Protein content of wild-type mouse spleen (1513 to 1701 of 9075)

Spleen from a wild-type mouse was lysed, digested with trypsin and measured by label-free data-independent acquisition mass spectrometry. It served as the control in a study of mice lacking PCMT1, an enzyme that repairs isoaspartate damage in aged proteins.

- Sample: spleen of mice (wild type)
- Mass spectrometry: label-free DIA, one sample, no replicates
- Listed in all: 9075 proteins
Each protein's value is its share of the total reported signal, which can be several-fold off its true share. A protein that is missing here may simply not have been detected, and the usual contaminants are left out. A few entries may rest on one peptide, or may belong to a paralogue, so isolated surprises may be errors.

Nucleolysin TIAR (Tial1) [P70318]: 77 ppm; Porimin (Tmem123) [Q91Z22]: 77 ppm; Myosin light chain 4 (Myl4) [P09541]: 77 ppm; Aldehyde dehydrogenase family 16 member A1 (Aldh16a1) [Q571I9]: 77 ppm; POU domain, class 2, transcription factor 1 (Pou2f1) [P25425]: 77 ppm; Vacuolar protein sorting-associated protein 26A (Vps26a) [P40336]: 77 ppm; RNA-binding protein with serine-rich domain 1 (Rnps1) [Q99M28]: 76 ppm; Very-long-chain 3-oxoacyl-CoA reductase (Hsd17b12) [O70503]: 76 ppm; Dynamin-like GTPase OPA1, mitochondrial (Opa1) [P58281]: 76 ppm; Astrocytic phosphoprotein PEA-15 (Pea15) [Q62048]: 76 ppm; Ena/VASP-like protein (Evl) [P70429]: 76 ppm; V-type proton ATPase subunit G 1 (Atp6v1g1) [Q9CR51]: 76 ppm; NADH dehydrogenase [ubiquinone] 1 beta subcomplex subunit 4 (Ndufb4) [Q9CQC7]: 76 ppm; E3 ubiquitin-protein ligase TRIM47 (Trim47) [Q8C0E3]: 76 ppm; Cytochrome b-c1 complex subunit 8 (Uqcrq) [Q9CQ69]: 76 ppm; Twinfilin-2 (Twf2) [Q9Z0P5]: 76 ppm; Ubiquitin-like modifier-activating enzyme ATG7 (Atg7) [Q9D906]: 76 ppm; Integrin alpha-4 (Itga4) [Q00651]: 76 ppm; Leucine-rich repeat-containing protein 14B (Lrrc14b) [Q3UJB3]: 76 ppm; Na(+)/H(+) exchange regulatory cofactor NHE-RF1 (Nherf1) [P70441]: 76 ppm; Probable E3 ubiquitin-protein ligase HERC4 (Herc4) [Q6PAV2]: 76 ppm; Caveolin-1 (Cav1) [P49817]: 76 ppm; S-adenosylmethionine-dependent nucleotide dehydratase RSAD2 (Rsad2) [Q8CBB9]: 76 ppm; Microtubule nucleation factor SSNA1 (Ssna1) [Q9JJ94]: 76 ppm.
Histone PARylation factor 1 (Hpf1) [Q8CFE2]: 75 ppm; N-alpha-acetyltransferase 16, NatA auxiliary subunit (Naa16) [Q9DBB4]: 75 ppm; Calpain-2 catalytic subunit (Capn2) [O08529]: 75 ppm; Prostaglandin reductase-3 (Ptgr3) [Q8BGC4]: 75 ppm; Protein-L-isoaspartate(D-aspartate) O-methyltransferase (Pcmt1) [P23506]: 75 ppm; Frataxin, mitochondrial (Fxn) [O35943]: 75 ppm; Equilibrative nucleoside transporter 1 (Slc29a1) [Q9JIM1]: 75 ppm; Ubiquitin-like protein 4A (Ubl4a) [P21126]: 75 ppm; Ras-related protein Rab-13 (Rab13) [Q9DD03]: 75 ppm; Histone acetyltransferase type B catalytic subunit (Hat1) [Q8BY71]: 75 ppm; NADH dehydrogenase [ubiquinone] iron-sulfur protein 2, mitochondrial (Ndufs2) [Q91WD5]: 75 ppm; Phosphatidylinositol N-acetylglucosaminyltransferase subunit Q (Pigq) [Q9QYT7]: 75 ppm; Transmembrane emp24 domain-containing protein 5 (Tmed5) [Q9CXE7]: 75 ppm; FAD-dependent oxidoreductase domain-containing protein 1 (Foxred1) [Q3TQB2]: 75 ppm; LIM and SH3 domain protein 1 (Lasp1) [Q61792]: 75 ppm; Probable RNA-binding protein EIF1AD (Eif1ad) [Q3THJ3]: 75 ppm; Cathepsin G (Ctsg) [P28293]: 75 ppm; B-cell CLL/lymphoma 7 protein family member C (Bcl7c) [O08664]: 75 ppm; Protein arginine N-methyltransferase 5 (Prmt5) [Q8CIG8]: 75 ppm; Superkiller complex protein 8 (Skic8) [Q9ERF3]: 75 ppm; Short-chain specific acyl-CoA dehydrogenase, mitochondrial (Acads) [Q07417]: 75 ppm; Ras-related protein Ral-A (Rala) [P63321]: 74 ppm; Vitamin K epoxide reductase complex subunit 1-like protein 1 (Vkorc1l1) [Q6TEK5]: 74 ppm; Cation-dependent mannose-6-phosphate receptor (M6pr) [P24668]: 74 ppm.
Fatty acid-binding protein, adipocyte (Fabp4) [P04117]: 74 ppm; V-type proton ATPase subunit E 1 (Atp6v1e1) [P50518]: 74 ppm; Protein argonaute-2 (Ago2) [Q8CJG0]: 74 ppm; Sister chromatid cohesion protein PDS5 homolog A (Pds5a) [Q6A026]: 74 ppm; Ubiquitin-like protein 7 (Ubl7) [Q91W67]: 74 ppm; Phospholipase A and acyltransferase 3 (Plaat3) [Q8R3U1]: 74 ppm; Sarcoplasmic/endoplasmic reticulum calcium ATPase 3 (Atp2a3) [Q64518]: 74 ppm; Protein mono-ADP-ribosyltransferase PARP9 (Parp9) [Q8CAS9]: 74 ppm; Zinc finger protein with KRAB and SCAN domains 3 (Zkscan3) [Q91VW9]: 74 ppm; E3 ubiquitin-protein ligase RNF213 (Rnf213) [E9Q555]: 74 ppm; Gamma-adducin (Add3) [Q9QYB5]: 74 ppm; Protein canopy homolog 2 (Cnpy2) [Q9QXT0]: 74 ppm; Putative RNA-binding protein Luc7-like 1 (Luc7l) [Q9CYI4]: 74 ppm; Actin-related protein 10 (Actr10) [Q9QZB7]: 73 ppm; mRNA cap guanine-N(7) methyltransferase (Rnmt) [Q9D0L8]: 73 ppm; Ribosome biogenesis protein BRX1 homolog (Brix1) [Q9DCA5]: 73 ppm; ADP-ribosylation factor-like protein 1 (Arl1) [P61211]: 73 ppm; U6 snRNA-associated Sm-like protein LSm5 (Lsm5) [P62322]: 73 ppm; Zinc finger protein ZPR1 (Zpr1) [Q62384]: 73 ppm; Cytosolic acyl coenzyme A thioester hydrolase (Acot7) [Q91V12]: 73 ppm; Tumor necrosis factor alpha-induced protein 2 (Tnfaip2) [Q61333]: 73 ppm; Spermidine synthase (Srm) [Q64674]: 73 ppm; Dehydrogenase/reductase SDR family member 1 (Dhrs1) [Q99L04]: 73 ppm; Methionine aminopeptidase 1 (Metap1) [Q8BP48]: 73 ppm.
Cohesin subunit SA-2 (Stag2) [O35638]: 73 ppm; N-acetylneuraminate lyase (Npl) [Q9DCJ9]: 72 ppm; ADP-ribosylhydrolase ARH3 (Adprs) [Q8CG72]: 72 ppm; CYFIP-related Rac1 interactor A (Cyria) [Q8BHZ0]: 72 ppm; Cytokine receptor-like factor 3 (Crlf3) [Q9Z2L7]: 72 ppm; Glutamine amidotransferase-like class 1 domain-containing protein 1 (Gatd1) [Q8BFQ8]: 72 ppm; Bystin (Bysl) [O54825]: 72 ppm; Dual specificity protein phosphatase 3 (Dusp3) [Q9D7X3]: 72 ppm; Structural maintenance of chromosomes protein 4 (Smc4) [Q8CG47]: 72 ppm; Mitogen-activated protein kinase kinase kinase 7 (Map3k7) [Q62073]: 72 ppm; Serine protease inhibitor A3K (Serpina3k) [P07759]: 72 ppm; Charged multivesicular body protein 1B1 (Chmp1b1) [Q99LU0]: 72 ppm; Sperm-associated antigen 7 (Spag7) [Q7TNE3]: 72 ppm; Protein PALS2 (Pals2) [Q9JLB0]: 72 ppm; Cleavage and polyadenylation specificity factor subunit 3 (Cpsf3) [Q9QXK7]: 72 ppm; GTP-binding protein Rheb (Rheb) [Q921J2]: 72 ppm; Scaffold attachment factor B1 (Safb) [D3YXK2]: 72 ppm; Cell growth-regulating nucleolar protein (Lyar) [Q08288]: 72 ppm; Tensin-1 (Tns1) [E9Q0S6]: 72 ppm; Carnitine O-palmitoyltransferase 2, mitochondrial (Cpt2) [P52825]: 72 ppm; Rabankyrin-5 (Ankfy1) [Q810B6]: 72 ppm; DnaJ homolog subfamily A member 2 (Dnaja2) [Q9QYJ0]: 72 ppm; NADH dehydrogenase [ubiquinone] iron-sulfur protein 5 (Ndufs5) [Q99LY9]: 72 ppm; Mortality factor 4-like protein 1 (Morf4l1) [P60762]: 72 ppm.
Sorting and assembly machinery component 50 homolog (Samm50) [Q8BGH2]: 71 ppm; Serine/threonine-protein kinase Nek9 (Nek9) [Q8K1R7]: 71 ppm; General transcription factor IIF subunit 2 (Gtf2f2) [Q8R0A0]: 71 ppm; COP9 signalosome complex subunit 1 (Gps1) [Q99LD4]: 71 ppm; Ubiquitin carboxyl-terminal hydrolase 33 (Usp33) [Q8R5K2]: 71 ppm; PHD finger protein 14 (Phf14) [Q9D4H9]: 71 ppm; ATP-dependent 6-phosphofructokinase, liver type (Pfkl) [P12382]: 71 ppm; Mitochondrial import receptor subunit TOM34 (Tomm34) [Q9CYG7]: 71 ppm; COP9 signalosome complex subunit 4 (Cops4) [O88544]: 71 ppm; Estradiol 17-beta-dehydrogenase 11 (Hsd17b11) [Q9EQ06]: 71 ppm; E3 ubiquitin-protein ligase RNF123 (Rnf123) [Q5XPI3]: 71 ppm; GA-binding protein alpha chain (Gabpa) [Q00422]: 71 ppm; Ras-related protein Rab-8B (Rab8b) [P61028]: 71 ppm; Interleukin-6 receptor subunit beta (Il6st) [Q00560]: 71 ppm; ERO1-like protein alpha (Ero1a) [Q8R180]: 71 ppm; ATP synthase F(0) complex subunit 8 (Mtatp8) [P03930]: 71 ppm; FACT complex subunit SPT16 (Supt16h) [Q920B9]: 71 ppm; Dynein light chain roadblock-type 1 (Dynlrb1) [P62627]: 71 ppm; Procollagen galactosyltransferase 1 (Colgalt1) [Q8K297]: 71 ppm; Kinesin-like protein KIF11 (Kif11) [Q6P9P6]: 71 ppm; NFU1 iron-sulfur cluster scaffold homolog, mitochondrial (Nfu1) [Q9QZ23]: 71 ppm; Nucleoporin NUP35 (Nup35) [Q8R4R6]: 71 ppm; CUGBP Elav-like family member 1 (Celf1) [P28659]: 71 ppm; Haloacid dehalogenase-like hydrolase domain-containing protein 2 (Hdhd2) [Q3UGR5]: 71 ppm.
Glia maturation factor gamma (Gmfg) [Q9ERL7]: 71 ppm; Replication factor C subunit 3 (Rfc3) [Q8R323]: 71 ppm; Ubiquitin-conjugating enzyme E2 H (Ube2h) [P62257]: 70 ppm; Uncharacterized protein C11orf98 homolog (C11orf98) [Q9D937]: 70 ppm; H/ACA ribonucleoprotein complex subunit DKC1 (Dkc1) [Q9ESX5]: 70 ppm; Protein cornichon homolog 4 (Cnih4) [Q9CX13]: 70 ppm; Arylamine N-acetyltransferase 2 (Nat2) [P50295]: 70 ppm; Butyrophilin-like protein 9 (Btnl9) [Q8BJE2]: 70 ppm; X-ray repair cross-complementing protein 6 (Xrcc6) [P23475]: 70 ppm; PDZ and LIM domain protein 5 (Pdlim5) [Q8CI51]: 70 ppm; Calponin-1 (Cnn1) [Q08091]: 70 ppm; DnaJ homolog subfamily C member 11 (Dnajc11) [Q5U458]: 70 ppm; Mediator of RNA polymerase II transcription subunit 12-like protein (Med12l) [Q8BQM9]: 70 ppm; Isocitrate dehydrogenase [NADP], mitochondrial (Idh2) [P54071]: 70 ppm; Bifunctional polynucleotide phosphatase/kinase (Pnkp) [Q9JLV6]: 70 ppm; Transportin-3 (Tnpo3) [Q6P2B1]: 70 ppm; Polycomb protein EED (Eed) [Q921E6]: 70 ppm; Proteasome subunit beta type-2 (Psmb2) [Q9R1P3]: 70 ppm; Mitochondrial glutathione transporter SLC25A40 (Slc25a40) [Q8BGP6]: 69 ppm; Replication factor C subunit 5 (Rfc5) [Q9D0F6]: 69 ppm; ADP-ribosylation factor 4 (Arf4) [P61750]: 69 ppm; Histone chaperone ASF1B (Asf1b) [Q9DAP7]: 69 ppm; ATP-dependent (S)-NAD(P)H-hydrate dehydratase (Naxd) [Q9CZ42]: 69 ppm; Tubulin-folding cofactor B (Tbcb) [Q9D1E6]: 69 ppm.
Kininogen-1 (Kng1) [O08677]: 69 ppm; Catalase (Cat) [P24270]: 69 ppm; 28S rRNA (cytosine-C(5))-methyltransferase (Nop2) [Q922K7]: 69 ppm; DNA polymerase epsilon subunit 3 (Pole3) [Q9JKP7]: 69 ppm; UDP-N-acetylglucosamine--peptide N-acetylglucosaminyltransferase 110 kDa subunit (Ogt) [Q8CGY8]: 69 ppm; Ubiquilin-1 (Ubqln1) [Q8R317]: 69 ppm; Heterogeneous nuclear ribonucleoprotein H2 (Hnrnph2) [P70333]: 69 ppm; Ras GTPase-activating protein 4 (Rasa4) [Q6PFQ7]: 69 ppm; ATP synthase F(0) complex subunit j, mitochondrial (Atp5mj) [P56379]: 69 ppm; Ras-related protein Rab-38 (Rab38) [Q8QZZ8]: 68 ppm; Surfeit locus protein 4 (Surf4) [Q64310]: 68 ppm; Serine/threonine-protein kinase PAK 2 (Pak2) [Q8CIN4]: 68 ppm; Transcriptional regulator protein Pur-beta (Purb) [O35295]: 68 ppm; Tyrosine-protein kinase JAK3 (Jak3) [Q62137]: 68 ppm; C-terminal-binding protein 1 (Ctbp1) [O88712]: 68 ppm; E3 ubiquitin-protein ligase HUWE1 (Huwe1) [Q7TMY8]: 68 ppm; Transmembrane protein 35B (Tmem35b) [Q3U0Y2]: 68 ppm; Mitochondrial-processing peptidase subunit alpha (Pmpca) [Q9DC61]: 68 ppm; YTH domain-containing family protein 1 (Ythdf1) [P59326]: 68 ppm; Condensin-2 complex subunit G2 (Ncapg2) [Q6DFV1]: 68 ppm; Cochlin (Coch) [Q62507]: 68 ppm; Ribonucleoprotein PTB-binding 1 (Raver1) [Q9CW46]: 68 ppm; Casein kinase I isoform alpha (Csnk1a1) [Q8BK63]: 68 ppm; ADP-dependent glucokinase (Adpgk) [Q8VDL4]: 68 ppm.
FAS-associated factor 2 (Faf2) [Q3TDN2]: 68 ppm; Tropomodulin-3 (Tmod3) [Q9JHJ0]: 68 ppm; Ras-related protein Rab-21 (Rab21) [P35282]: 68 ppm; AP-3 complex subunit mu-1 (Ap3m1) [Q9JKC8]: 68 ppm; WD repeat and HMG-box DNA-binding protein 1 (Wdhd1) [P59328]: 68 ppm; Ras-related protein Rab-4A (Rab4a) [P56371]: 67 ppm; Electron transfer flavoprotein subunit beta (Etfb) [Q9DCW4]: 67 ppm; Eukaryotic translation initiation factor 4E-binding protein 2 (Eif4ebp2) [P70445]: 67 ppm; RNA helicase aquarius (Aqr) [Q8CFQ3]: 67 ppm; Marginal zone B- and B1-cell-specific protein (Mzb1) [Q9D8I1]: 67 ppm; Proteasome assembly chaperone 2 (Psmg2) [Q9EST4]: 67 ppm; Galectin-3-binding protein (Lgals3bp) [Q07797]: 67 ppm; Treacle protein (Tcof1) [O08784]: 67 ppm; 3-hydroxyisobutyrate dehydrogenase, mitochondrial (Hibadh) [Q99L13]: 67 ppm; Lymphocyte antigen 6E (Ly6e) [Q64253]: 67 ppm; Spliceosome associated factor 3, U4/U6 recycling protein (Sart3) [Q9JLI8]: 67 ppm; Guanylate cyclase soluble subunit beta-1 (Gucy1b1) [O54865]: 67 ppm; Protein RRP5 homolog (Pdcd11) [Q6NS46]: 67 ppm; Translocon-associated protein subunit delta (Ssr4) [Q62186]: 67 ppm; Proteasome assembly chaperone 1 (Psmg1) [Q9JK23]: 67 ppm; DNA polymerase delta subunit 2 (Pold2) [O35654]: 67 ppm.